**Uncharacterized protein (LOC422151) in Gallus gallus**

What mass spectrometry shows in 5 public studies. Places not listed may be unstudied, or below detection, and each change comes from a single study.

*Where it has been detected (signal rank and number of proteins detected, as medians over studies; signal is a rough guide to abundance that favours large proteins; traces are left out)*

• embryonic fibroblasts | #1000 of 2300 (1 study)
• bursa of Fabricius (Gallus gallus with Reticuloendotheliosis virus) | #3500 of 5600 (1 study)
• chondrogenic micromass culture | #3800 of 5900 (1 study)
• DT40 cells | #4100 of 6100 (1 study)

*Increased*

• chondrogenic micromass cultures from chicken embryonic limb bud chondroprogenitor cells; day 6 vs day 1 of chondrogenic culture: 1.7x (n=3)

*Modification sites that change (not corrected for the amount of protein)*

• S129 phosphorylation (A0A3Q2UBB4): chicken embryos (blastoderm); 4 h incubation at 37.8 °C vs diapause: 1.5x higher (n=3)